SRSF2, Serine and arginine rich splicing factor 2 in Felis catus

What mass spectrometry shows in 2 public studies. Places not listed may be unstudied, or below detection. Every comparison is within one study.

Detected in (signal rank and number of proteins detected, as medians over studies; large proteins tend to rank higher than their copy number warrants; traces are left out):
- oocytes: #670 of 3200 (1 study)
- connective tissue: #830 of 1800 (1 study)
- skeletal muscle: #1100 of 2100 (1 study)